Arabidopsis thaliana At5g19130 – GPI transamidase component family protein / Gaa1-like family protein

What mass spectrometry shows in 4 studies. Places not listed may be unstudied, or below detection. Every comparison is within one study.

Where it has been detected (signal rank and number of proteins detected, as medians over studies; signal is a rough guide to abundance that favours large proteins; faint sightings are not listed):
* seed | #5200 of 7800 (1 study)

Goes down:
* imbibed (48 h) vs after-ripened seeds, monosomal fraction, in seeds of Arabidopsis thaliana accession Cvi-0: 2.5-fold (n=3)
* 72 h white light vs 0 h (etiolated), in whole seedlings of Arabidopsis thaliana Col-0 grown 3 days in the dark: 4.8-fold (n=3)
* 96 h white light vs 0 h (etiolated), in whole seedlings of Arabidopsis thaliana Col-0 grown 3 days in the dark: 5.2-fold (n=3)
* nitrogen starvation vs control with nitrogen, in atg7 knockout, in Arabidopsis thaliana plants: quantified only in atg7 control (n=4)